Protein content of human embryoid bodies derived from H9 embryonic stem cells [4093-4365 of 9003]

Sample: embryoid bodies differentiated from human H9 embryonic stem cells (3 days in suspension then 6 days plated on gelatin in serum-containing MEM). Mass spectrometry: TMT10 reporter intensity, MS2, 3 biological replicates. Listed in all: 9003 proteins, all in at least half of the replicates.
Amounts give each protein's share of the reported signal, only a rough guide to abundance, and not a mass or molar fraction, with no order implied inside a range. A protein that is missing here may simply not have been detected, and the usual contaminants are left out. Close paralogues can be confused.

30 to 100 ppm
gene,protein_name
AAGAB,Alpha- and gamma-adaptin-binding protein p34
AAMDC,Mth938 domain-containing protein
ABCC4,ATP-binding cassette sub-family C member 4
ABHD11,sn-1-specific diacylglycerol lipase ABHD11
ABRACL,Costars family protein ABRACL
ACAD10,Acyl-CoA dehydrogenase family member 10
ACTN4,
ADAM9,Disintegrin and metalloproteinase domain-containing protein 9
ADPRS,ADP-ribosylhydrolase ARH3
AGAP1,"Arf-GAP with GTPase, ANK repeat and PH domain-containing protein 1"
ALG2,"Alpha-1,3/1,6-mannosyltransferase ALG2"
AP4E1,AP-4 complex subunit epsilon-1
APTX,Aprataxin
ARAF,Serine/threonine-protein kinase A-Raf
ARHGEF12,Rho guanine nucleotide exchange factor 12
ARHGEF17,Rho guanine nucleotide exchange factor 17
ARL4C,ADP-ribosylation factor-like protein 4C
ARMC10,Armadillo repeat-containing protein 10
ARPC5L,Actin-related protein 2/3 complex subunit 5-like protein
ARSB,Arylsulfatase B
ASAP2,"Arf-GAP with SH3 domain, ANK repeat and PH domain-containing protein 2"
ASPM,Abnormal spindle-like microcephaly-associated protein
ATAT1,Alpha-tubulin N-acetyltransferase 1
ATOX1,Copper transport protein ATOX1
ATP5F1D,"ATP synthase F(1) complex subunit delta, mitochondrial"
ATP5F1E/ATP5F1EP2,"ATP synthase F(1) complex subunit epsilon, mitochondrial"
ATPAF1,ATP synthase mitochondrial F1 complex assembly factor 1
ATR,Serine/threonine-protein kinase ATR
ATXN7L3,Ataxin-7-like protein 3
ATXN7L3B,Ataxin-7-like protein 3B
AURKB,Aurora kinase B
BACH1,Transcription regulator protein BACH1
CALCOCO1,Calcium-binding and coiled-coil domain-containing protein 1
CCDC134,Coiled-coil domain-containing protein 134
CCNK,Cyclin-K
CD81,CD81 antigen
CD99,CD99 antigen
CDC42EP4,Cdc42 effector protein 4
CEMIP,Cell migration-inducing and hyaluronan-binding protein
CEP78,Centrosomal protein of 78 kDa
CHCHD2/CHCHD2P9,Coiled-coil-helix-coiled-coil-helix domain-containing protein 2
CHD6,Chromodomain-helicase-DNA-binding protein 6
CHMP3,Charged multivesicular body protein 3
CHST14,Carbohydrate sulfotransferase 14
CIAO1,Probable cytosolic iron-sulfur protein assembly protein CIAO1
CISD1,CDGSH iron-sulfur domain-containing protein 1
CLASRP,CLK4-associating serine/arginine rich protein
CLDN6,Claudin-6
CNOT11,CCR4-NOT transcription complex subunit 11
CNOT8,CCR4-NOT transcription complex subunit 8
COL22A1,Collagen alpha-1(XXII) chain
COMMD3-BMI1,Polycomb complex protein BMI-1
COPZ1,Coatomer subunit zeta-1
COQ8B,"Atypical kinase COQ8B, mitochondrial"
CPE,Carboxypeptidase E
CPPED1,Serine/threonine-protein phosphatase CPPED1
CRACD,Capping protein-inhibiting regulator of actin dynamics
CRYZL1,Quinone oxidoreductase-like protein 1
CTSZ,Cathepsin Z
CWC15,Spliceosome-associated protein CWC15 homolog
CYFIP2,Cytoplasmic FMR1-interacting protein 2
DCBLD2,"Discoidin, CUB and LCCL domain-containing protein 2"
DCP1A,mRNA-decapping enzyme 1A
DCTN5,Dynactin subunit 5
DCTN6,Dynactin subunit 6
DCXR,L-xylulose reductase
DDRGK1,DDRGK domain-containing protein 1
DHODH,"Dihydroorotate dehydrogenase (quinone), mitochondrial"
DNAJC16,DnaJ homolog subfamily C member 16
DPY19L1,Protein C-mannosyl-transferase DPY19L1
DUSP12,Dual specificity protein phosphatase 12
ECD,Protein ecdysoneless homolog
EIF2D,Eukaryotic translation initiation factor 2D
EPB41L1,Band 4.1-like protein 1
EPG5,Ectopic P granules protein 5 homolog
ERAL1,"GTPase Era, mitochondrial"
ERCC3,General transcription and DNA repair factor IIH helicase/translocase subunit XPB
EXOG,"Nuclease EXOG, mitochondrial"
FAHD1,"Oxaloacetate tautomerase FAHD1, mitochondrial"
FAM111B,Serine protease FAM111B
FAM169A,Soluble lamin-associated protein of 75 kDa
FAU,Ubiquitin-like FUBI-ribosomal protein eS30 fusion protein
FER,Tyrosine-protein kinase Fer
FGFR1,Fibroblast growth factor receptor 1
FILIP1L,Filamin A-interacting protein 1-like
FIS1,Mitochondrial fission 1 protein
FRY,Protein furry homolog
GCFC2,Intron Large complex component GCFC2
GDAP2,Ganglioside-induced differentiation-associated protein 2
GFM2,"Ribosome-releasing factor 2, mitochondrial"
GID8,Glucose-induced degradation protein 8 homolog
GLE1,mRNA export factor GLE1
GMPPA,Mannose-1-phosphate guanylyltransferase regulatory subunit alpha
GNG12,Guanine nucleotide-binding protein G(I)/G(S)/G(O) subunit gamma-12
GOLPH3,Golgi phosphoprotein 3
GPRIN1,G protein-regulated inducer of neurite outgrowth 1
GSTM1,Glutathione S-transferase Mu 1
GTF2A1,Transcription initiation factor IIA subunit 1
HACD2,Very-long-chain (3R)-3-hydroxyacyl-CoA dehydratase 2
HAUS4,HAUS augmin-like complex subunit 4
HGH1,Protein HGH1 homolog
HMOX1,Heme oxygenase 1
HSBP1,Heat shock factor-binding protein 1
HSD17B11,Estradiol 17-beta-dehydrogenase 11
HUS1,Checkpoint protein HUS1
IFT172,Intraflagellar transport protein 172 homolog
IFT81,Intraflagellar transport protein 81 homolog
IGSF8,Immunoglobulin superfamily member 8
IKBKB,Inhibitor of nuclear factor kappa-B kinase subunit beta
IKBKG,NF-kappa-B essential modulator
IMPA2,Inositol monophosphatase 2
INTS8,Integrator complex subunit 8
IRS1,Insulin receptor substrate 1
ITPK1,Inositol-tetrakisphosphate 1-kinase
JARID2,Protein Jumonji
KANSL1,KAT8 regulatory NSL complex subunit 1
KIF5A,Kinesin heavy chain isoform 5A
KSR1,Kinase suppressor of Ras 1
L1CAM,Neural cell adhesion molecule L1
L3MBTL2,Lethal(3)malignant brain tumor-like protein 2
LAMP1,Lysosome-associated membrane glycoprotein 1
LAMP2,Lysosome-associated membrane glycoprotein 2
LDAH,Lipid droplet-associated hydrolase
LEMD2,LEM domain-containing protein 2
LIPA,Lysosomal acid lipase/cholesteryl ester hydrolase
LPCAT3,Lysophospholipid acyltransferase 5
LRRC42,Leucine-rich repeat-containing protein 42
LSM1,U6 snRNA-associated Sm-like protein LSm1
LSM3,U6 snRNA-associated Sm-like protein LSm3
MAGED4,Melanoma-associated antigen D4
MAP3K20,Mitogen-activated protein kinase kinase kinase 20
MBNL1,Muscleblind-like protein 1
MED20,Mediator of RNA polymerase II transcription subunit 20
MMTAG2,Multiple myeloma tumor-associated protein 2
MOB1B,MOB kinase activator 1B
MPP2,MAGUK p55 subfamily member 2
MRI1,Methylthioribose-1-phosphate isomerase
MRM3,"rRNA methyltransferase 3, mitochondrial"
MRPL13,Large ribosomal subunit protein uL13m
MRPL14,Large ribosomal subunit protein uL14m
MRPL40,Large ribosomal subunit protein mL40
MRPS18B,Small ribosomal subunit protein mS40
MRPS35,Small ribosomal subunit protein mS35
MSRB2,"Methionine-R-sulfoxide reductase B2, mitochondrial"
MTMR6,"Phosphatidylinositol-3,5-bisphosphate 3-phosphatase MTMR6"
MTX3,Metaxin-3
NCS1,Neuronal calcium sensor 1
NDUFA11,NADH dehydrogenase [ubiquinone] 1 alpha subcomplex subunit 11
NDUFA5,NADH dehydrogenase [ubiquinone] 1 alpha subcomplex subunit 5
NEDD4,E3 ubiquitin-protein ligase NEDD4
NF2,Merlin
NFKB2,Nuclear factor NF-kappa-B p100 subunit
NHEJ1,Non-homologous end-joining factor 1
NNMT,Nicotinamide N-methyltransferase
NPM3,Nucleoplasmin-3
NSUN5,28S rRNA (cytosine-C(5))-methyltransferase
NSUN6,tRNA (cytosine(72)-C(5))-methyltransferase NSUN6
NTHL1,Endonuclease III-like protein 1
OCIAD1,OCIA domain-containing protein 1
ORC4,Origin recognition complex subunit 4
PALM3,Paralemmin-3
PARP2,Poly [ADP-ribose] polymerase 2
PCBD2,Pterin-4-alpha-carbinolamine dehydratase 2
PCDHGB6/PCDHGB3,Protocadherin gamma-B6
PCGF6,Polycomb group RING finger protein 6
PCOLCE,Procollagen C-endopeptidase enhancer 1
PDE4DIP,Myomegalin
PDP1,"[Pyruvate dehydrogenase [acetyl-transferring]]-phosphatase 1, mitochondrial"
PDPK1/PDPK2P,3-phosphoinositide-dependent protein kinase 1
PEX1,Peroxisomal ATPase PEX1
PFDN1,Prefoldin subunit 1
PHF21A,PHD finger protein 21A
PHLDB2,Pleckstrin homology-like domain family B member 2
PIP5K1A,Phosphatidylinositol 4-phosphate 5-kinase type-1 alpha
PLEKHM2,Pleckstrin homology domain-containing family M member 2
PLEKHO2,Pleckstrin homology domain-containing family O member 2
PPM1H,Protein phosphatase 1H
PPP1R2/PPP1R2B,Protein phosphatase inhibitor 2
PPP2R5A,Serine/threonine-protein phosphatase 2A 56 kDa regulatory subunit alpha isoform
PRAF2,PRA1 family protein 2
PRC1,Protein regulator of cytokinesis 1
PRR12,Proline-rich protein 12
PRTFDC1,Phosphoribosyltransferase domain-containing protein 1
PSTPIP2,Proline-serine-threonine phosphatase-interacting protein 2
PTGIS,Prostacyclin synthase
PTPRA,Receptor-type tyrosine-protein phosphatase alpha
PURB,Transcriptional regulator protein Pur-beta
QSOX2,Sulfhydryl oxidase 2
QTRT1,Queuine tRNA-ribosyltransferase catalytic subunit 1
RAB12,Ras-related protein Rab-12
RAB32,Ras-related protein Rab-32
RAD18,E3 ubiquitin-protein ligase RAD18
RAMAC/RAMACL,RNA guanine-N7 methyltransferase activating subunit
RBM38/RBM24,RNA-binding protein 38
RBM7,RNA-binding protein 7
RBPMS2,RNA-binding protein with multiple splicing 2
RCOR3,REST corepressor 3
REPIN1,DNA-binding protein REPIN1
RFTN1,Raftlin
RHOB,Rho-related GTP-binding protein RhoB
RHOT1,Mitochondrial Rho GTPase 1
RHOT2,Mitochondrial Rho GTPase 2
RMND5A,E3 ubiquitin-protein transferase RMND5A
RND3,Rho-related GTP-binding protein RhoE
RNF31,E3 ubiquitin-protein ligase RNF31
RPAP1,RNA polymerase II-associated protein 1
RPIA,Ribose-5-phosphate isomerase
RPS29,Small ribosomal subunit protein uS14
SAMD1,Sterile alpha motif domain-containing protein 1
SARM1,NAD(+) hydrolase SARM1
SASH1,SAM and SH3 domain-containing protein 1
SBF1,Myotubularin-related protein 5
SCFD2,Sec1 family domain-containing protein 2
SELENOF,Selenoprotein F
SH3BGRL2,SH3 domain-binding glutamic acid-rich-like protein 2
SHOC2,Leucine-rich repeat protein SHOC-2
SIRT5,"NAD-dependent protein deacylase sirtuin-5, mitochondrial"
SLC20A2,Sodium-dependent phosphate transporter 2
SLC44A1,Choline transporter-like protein 1
SLC4A2,Anion exchange protein 2
SMYD5,Protein-lysine N-trimethyltransferase SMYD5
SNIP1,Smad nuclear-interacting protein 1
SNRPE,Small nuclear ribonucleoprotein E
SNX18,Sorting nexin-18
SP1,Transcription factor Sp1
SPATS2,Spermatogenesis-associated serine-rich protein 2
SPRYD4,SPRY domain-containing protein 4
SRPK2,SRSF protein kinase 2
STK38L,Serine/threonine-protein kinase 38-like
SZRD1,SUZ RNA-binding domain-containing
TACC1,Transforming acidic coiled-coil-containing protein 1
TAF6L,TAF6-like RNA polymerase II p300/CBP-associated factor-associated factor 65 kDa subunit 6L
TBC1D23,TBC1 domain family member 23
TCEAL2,Transcription elongation factor A protein-like 2
TERF2,Telomeric repeat-binding factor 2
TFE3,Transcription factor E3
TGFB2,Transforming growth factor beta-2 proprotein
TIMM8A,Mitochondrial import inner membrane translocase subunit Tim8 A
TMEM109,Voltage-gated monoatomic cation channel TMEM109
TMEM181,Transmembrane protein 181
TMEM205,Transmembrane protein 205
TMEM209,Transmembrane protein 209
TMEM245,Transmembrane protein 245
TRA2A,Transformer-2 protein homolog alpha
TRAFD1,TRAF-type zinc finger domain-containing protein 1
TRAPPC9,Trafficking protein particle complex subunit 9
TRIM59,Tripartite motif-containing protein 59
TTC21B,Tetratricopeptide repeat protein 21B
TTC33,Tetratricopeptide repeat protein 33
TTC7A,Tetratricopeptide repeat protein 7A
TUBA1B,Tubulin alpha-1B chain
UBE2E3,Ubiquitin-conjugating enzyme E2 E3
UBXN6,UBX domain-containing protein 6
UNC13B,Protein unc-13 homolog B
URB2,Unhealthy ribosome biogenesis protein 2 homolog
USP4,Ubiquitin carboxyl-terminal hydrolase 4
UTP23,rRNA-processing protein UTP23 homolog
VKORC1,Vitamin K epoxide reductase complex subunit 1
VPS35L,VPS35 endosomal protein-sorting factor-like
WASF2,Actin-binding protein WASF2
WBP2,WW domain-binding protein 2
WDR74,WD repeat-containing protein 74
WDSUB1,"WD repeat, SAM and U-box domain-containing protein 1"
ZDHHC13,Palmitoyltransferase ZDHHC13
ZFC3H1,Zinc finger C3H1 domain-containing protein
ZMIZ1,Zinc finger MIZ domain-containing protein 1
ZNF24,Zinc finger protein 24
ZNF330,Zinc finger protein 330
ZNF512B,Zinc finger protein 512B
ZNF521,Zinc finger protein 521
ZNF598,E3 ubiquitin-protein ligase ZNF598
ZNF629,Zinc finger protein 629
ZNF644,Zinc finger protein 644